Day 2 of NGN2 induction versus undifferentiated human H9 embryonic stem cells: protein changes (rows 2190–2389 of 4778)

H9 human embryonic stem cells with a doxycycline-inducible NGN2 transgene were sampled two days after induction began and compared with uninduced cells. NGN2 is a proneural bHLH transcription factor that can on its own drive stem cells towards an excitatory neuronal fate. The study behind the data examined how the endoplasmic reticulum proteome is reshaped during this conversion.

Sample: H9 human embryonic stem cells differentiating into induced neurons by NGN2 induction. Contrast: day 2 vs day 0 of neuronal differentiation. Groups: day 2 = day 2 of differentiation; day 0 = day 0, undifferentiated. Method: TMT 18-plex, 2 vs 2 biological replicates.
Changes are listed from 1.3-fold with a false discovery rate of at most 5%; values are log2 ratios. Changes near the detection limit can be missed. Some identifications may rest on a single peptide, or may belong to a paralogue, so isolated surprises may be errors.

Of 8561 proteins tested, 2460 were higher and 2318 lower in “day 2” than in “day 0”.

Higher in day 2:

| symbol | accession | log2 fold change | consistent replicates |
| --- | --- | --- | --- |
| LRP12 | Q9Y561 | +0.9 | 2/2 |
| HS1BP3 | Q53T59 | +0.9 | 2/2 |
| SNAP91 | O60641 | +0.9 | 2/2 |
| CMTR1 | Q8N1G2 | +0.9 | 2/2 |
| CNTN1 | Q12860 | +0.9 | 2/2 |
| NEIL3 | Q8TAT5 | +0.9 | 2/2 |
| FOXK1 | P85037 | +0.9 | 2/2 |
| TOLLIP | Q9H0E2 | +0.9 | 2/2 |
| NKIRAS1 | Q9NYS0 | +0.9 | 2/2 |
| TMEM165 | Q9HC07 | +0.9 | 2/2 |
| TANGO2 | Q6ICL3 | +0.9 | 2/2 |
| DCAF10 | Q5QP82 | +0.9 | 2/2 |
| MEF2A | Q02078 | +0.9 | 2/2 |
| MBD1 | Q9UIS9 | +0.9 | 2/2 |
| ELAPOR1 | Q6UXG2 | +0.9 | 2/2 |
| FBXL20 | Q96IG2 | +0.9 | 2/2 |
| HOXD12 | P35452 | +0.9 | 2/2 |
| VPS36 | Q86VN1 | +0.9 | 2/2 |
| SLC25A10 | Q9UBX3 | +0.9 | 2/2 |
| LPIN1 | Q14693 | +0.9 | 2/2 |
| RGS10 | O43665 | +0.9 | 2/2 |
| UBR3 | Q6ZT12 | +0.9 | 2/2 |
| MAP2 | P11137 | +0.9 | 2/2 |
| CAPN5 | O15484 | +0.9 | 2/2 |
| GJC1 | P36383 | +0.9 | 2/2 |
| CPS1 | P31327 | +0.9 | 2/2 |
| FUCA2 | Q9BTY2 | +0.9 | 2/2 |
| GCHFR | P30047 | +0.9 | 2/2 |
| LACTB | P83111 | +0.9 | 2/2 |
| ARFGAP3 | Q9NP61 | +0.9 | 2/2 |
| NTAN1 | Q96AB6 | +0.9 | 2/2 |
| SNCA | P37840 | +0.9 | 2/2 |
| AHDC1 | Q5TGY3 | +0.9 | 2/2 |
| PRTFDC1 | Q9NRG1 | +0.9 | 2/2 |
| ANGPTL2 | Q9UKU9 | +0.9 | 2/2 |
| MEGF8 | Q7Z7M0 | +0.9 | 2/2 |
| SPTAN1 | Q13813 | +0.9 | 2/2 |
| HECTD3 | Q5T447 | +0.9 | 2/2 |
| PGM1 | P36871 | +0.9 | 2/2 |
| EEF2K | O00418 | +0.9 | 2/2 |
| ATP7B | P35670 | +0.9 | 2/2 |
| ERN1 | O75460 | +0.9 | 2/2 |
| ZBTB10 | Q96DT7 | +0.9 | 2/2 |
| MPI | P34949 | +0.9 | 2/2 |
| DYNC1I1 | O14576 | +0.9 | 2/2 |
| RGS7 | P49802 | +0.9 | 2/2 |
| ACTR1B | P42025 | +0.9 | 2/2 |
| GDAP2 | Q9NXN4 | +0.9 | 2/2 |
| ST3GAL2 | Q16842 | +0.9 | 2/2 |
| ZFYVE16 | Q7Z3T8 | +0.9 | 2/2 |
| CCDC102A | Q96A19 | +0.9 | 2/2 |
| EXOG | Q9Y2C4 | +0.9 | 2/2 |
| CDH2 | P19022 | +0.9 | 2/2 |
| DIPK1A | Q5T7M9 | +0.9 | 2/2 |
| NOL4L | A0A087X0N3 | +0.9 | 2/2 |
| SUCLG2 | Q96I99 | +0.9 | 2/2 |
| SLC16A2 | P36021 | +0.9 | 2/2 |
| GALT | P07902 | +0.9 | 2/2 |
| CCDC93 | Q567U6 | +0.9 | 2/2 |
| SOS2 | Q07890 | +0.9 | 2/2 |
| SIRPA | P78324 | +0.9 | 2/2 |
| IL1RAP | Q9NPH3 | +0.9 | 2/2 |
| IFI30 | P13284 | +0.9 | 2/2 |
| MSANTD4 | Q8NCY6 | +0.9 | 2/2 |
| ZBED6 | P86452 | +0.9 | 2/2 |
| ALDH7A1 | P49419 | +0.9 | 2/2 |
| NEU1 | Q99519 | +0.9 | 2/2 |
| NIPSNAP3B | Q9BS92 | +0.9 | 2/2 |
| PIMREG | Q9BSJ6 | +0.9 | 2/2 |
| GMIP | Q9P107 | +0.9 | 2/2 |
| LINC00526 | Q96FQ7 | +0.9 | 2/2 |
| PTGR1 | Q14914 | +0.9 | 2/2 |
| NUDT16 | Q96DE0 | +0.9 | 2/2 |
| YIF1A | O95070 | +0.9 | 2/2 |
| PACC1 | Q9H813 | +0.9 | 2/2 |
| FBXO42 | Q6P3S6 | +0.9 | 2/2 |
| PLOD1 | Q02809 | +0.9 | 2/2 |
| TSC22D4 | Q9Y3Q8 | +0.9 | 2/2 |
| PHLDB2 | Q86SQ0 | +0.9 | 2/2 |
| GSDME | O60443 | +0.9 | 2/2 |
| SPATC1L | Q9H0A9 | +0.9 | 2/2 |
| RELL1 | Q8IUW5 | +0.9 | 2/2 |
| LYRM9 | A8MSI8 | +0.9 | 2/2 |
| CEP68 | Q76N32 | +0.9 | 2/2 |
| TCF7 | P36402 | +0.9 | 2/2 |
| CASP7 | P55210 | +0.9 | 2/2 |
| AMOTL2 | Q9Y2J4 | +0.9 | 2/2 |
| YOD1 | Q5VVQ6 | +0.9 | 2/2 |
| CTNND2 | Q9UQB3 | +0.9 | 2/2 |
| HADH | Q16836 | +0.9 | 2/2 |
| GPD1 | P21695 | +0.9 | 2/2 |
| PPP6R2 | O75170 | +0.9 | 2/2 |
| YWHAZ | P63104 | +0.9 | 2/2 |
| UBAC1 | Q9BSL1 | +0.9 | 2/2 |
| ALDH3A2 | P51648 | +0.9 | 2/2 |
| DHTKD1 | Q96HY7 | +0.9 | 2/2 |
| ERCC4 | Q92889 | +0.8 | 2/2 |
| SGSM3 | Q96HU1 | +0.8 | 2/2 |
| SERGEF | Q9UGK8 | +0.8 | 2/2 |
| INA | Q16352 | +0.8 | 2/2 |

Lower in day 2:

| gene | accession | log2 fold change | consistent replicates |
| --- | --- | --- | --- |
| SYT2 | Q8N9I0 | -0.8 | 2/2 |
| FOXO4 | P98177 | -0.8 | 2/2 |
| LARP4 | Q71RC2 | -0.8 | 2/2 |
| DENR | O43583 | -0.8 | 2/2 |
| DDX31 | Q9H8H2 | -0.8 | 2/2 |
| TRIT1 | Q9H3H1 | -0.8 | 2/2 |
| NQO2 | P16083 | -0.8 | 2/2 |
| RIOX2 | Q8IUF8 | -0.8 | 2/2 |
| PTPRF | P10586 | -0.8 | 2/2 |
| PLEKHA7 | E9PKC0 | -0.8 | 2/2 |
| CNTRL | Q7Z7A1 | -0.8 | 2/2 |
| PROM1 | O43490 | -0.8 | 2/2 |
| DLGAP1 | O14490 | -0.8 | 2/2 |
| ZNHIT2 | Q9UHR6 | -0.8 | 2/2 |
| NOP16 | Q9Y3C1 | -0.8 | 2/2 |
| RPL27 | P61353 | -0.8 | 2/2 |
| TMEM30A | Q9NV96 | -0.8 | 2/2 |
| DYSF | O75923 | -0.8 | 2/2 |
| RBM34 | P42696 | -0.7 | 2/2 |
| MMP15 | P51511 | -0.7 | 2/2 |
| MSH2 | P43246 | -0.7 | 2/2 |
| CWF19L2 | Q2TBE0 | -0.7 | 2/2 |
| OTUD4 | Q01804 | -0.7 | 2/2 |
| WDR33 | Q9C0J8 | -0.7 | 2/2 |
| PDE9A | O76083 | -0.7 | 2/2 |
| TTF2 | Q9UNY4 | -0.7 | 2/2 |
| ZDHHC9 | Q9Y397 | -0.7 | 2/2 |
| SAPCD2 | Q86UD0 | -0.7 | 2/2 |
| QPCTL | Q9NXS2 | -0.7 | 2/2 |
| DDX5 | P17844 | -0.7 | 2/2 |
| ZNF273 | Q14593 | -0.7 | 2/2 |
| TMTC1 | Q8IUR5 | -0.7 | 2/2 |
| ABHD17B | Q5VST6 | -0.7 | 2/2 |
| RTN4IP1 | Q8WWV3 | -0.7 | 2/2 |
| BTF3 | P20290 | -0.7 | 2/2 |
| TRO | Q12816 | -0.7 | 2/2 |
| MTRR | Q9UBK8 | -0.7 | 2/2 |
| IQSEC2 | Q5JU85 | -0.7 | 2/2 |
| DDX3X | O00571 | -0.7 | 2/2 |
| MIPEP | Q99797 | -0.7 | 2/2 |
| PCBP3 | P57721 | -0.7 | 2/2 |
| LIN28B | Q6ZN17 | -0.7 | 2/2 |
| NDUFB1 | O75438 | -0.7 | 2/2 |
| YRDC | Q86U90 | -0.7 | 2/2 |
| ITGB4 | P16144 | -0.7 | 2/2 |
| ICA1 | Q05084 | -0.7 | 2/2 |
| WNK3 | Q9BYP7 | -0.7 | 2/2 |
| RIPK1 | Q13546 | -0.7 | 2/2 |
| FOXP1 | Q9H334 | -0.7 | 2/2 |
| JAM3 | Q9BX67 | -0.7 | 2/2 |
| NUP133 | Q8WUM0 | -0.7 | 2/2 |
| DDX24 | Q9GZR7 | -0.7 | 2/2 |
| PLCH1 | Q4KWH8 | -0.7 | 2/2 |
| TRUB2 | O95900 | -0.7 | 2/2 |
| NR2C2AP | Q86WQ0 | -0.7 | 2/2 |
| ADAR | P55265 | -0.7 | 2/2 |
| CHD1 | O14646 | -0.7 | 2/2 |
| NUP160 | Q12769 | -0.7 | 2/2 |
| NOL8 | Q76FK4 | -0.7 | 2/2 |
| ITPR2 | Q14571 | -0.7 | 2/2 |
| EIF2D | P41214 | -0.7 | 2/2 |
| AMPD2 | Q01433 | -0.7 | 2/2 |
| LRSAM1 | Q6UWE0 | -0.7 | 2/2 |
| RANGAP1 | P46060 | -0.7 | 2/2 |
| NECTIN1 | Q15223 | -0.7 | 2/2 |
| GPRC5B | Q9NZH0 | -0.7 | 2/2 |
| POLR3E | Q9NVU0 | -0.7 | 2/2 |
| DIMT1 | Q9UNQ2 | -0.7 | 2/2 |
| REXO2 | Q9Y3B8 | -0.7 | 2/2 |
| POLQ | O75417 | -0.7 | 2/2 |
| RECQL4 | O94761 | -0.7 | 2/2 |
| USP39 | Q53GS9 | -0.7 | 2/2 |
| ZNF512B | Q96KM6 | -0.7 | 2/2 |
| MTHFD1L | Q6UB35 | -0.7 | 2/2 |
| KDM3A | Q9Y4C1 | -0.7 | 2/2 |
| IFT57 | Q9NWB7 | -0.7 | 2/2 |
| STXBP3 | O00186 | -0.7 | 2/2 |
| DSE | Q9UL01 | -0.7 | 2/2 |
| TPBG | Q13641 | -0.7 | 2/2 |
| FBRSL1 | A0A3B3IRR3 | -0.7 | 2/2 |
| ALDH1B1 | P30837 | -0.7 | 2/2 |
| IQCB1 | Q15051 | -0.7 | 2/2 |
| RBM42 | Q9BTD8 | -0.7 | 2/2 |
| MRPL12 | P52815 | -0.7 | 2/2 |
| FADS2 | O95864 | -0.7 | 2/2 |
| MRPL16 | Q9NX20 | -0.7 | 2/2 |
| ZFP36L1 | Q07352 | -0.7 | 2/2 |
| PSMG3 | Q9BT73 | -0.7 | 2/2 |
| HK2 | P52789 | -0.7 | 2/2 |
| HERC5 | Q9UII4 | -0.7 | 2/2 |
| RFLNA | Q6ZTI6 | -0.7 | 2/2 |
| NUP98 | P52948 | -0.7 | 2/2 |
| KATNAL2 | Q8IYT4 | -0.7 | 2/2 |
| SHC1 | P29353 | -0.7 | 2/2 |
| PKMYT1 | Q99640 | -0.7 | 2/2 |
| NACA4P | Q9BZK3 | -0.7 | 2/2 |
| LRIF1 | Q5T3J3 | -0.7 | 2/2 |
| PCGF2 | P35227 | -0.7 | 2/2 |
| PBRM1 | Q86U86 | -0.7 | 2/2 |
| AMT | P48728 | -0.7 | 2/2 |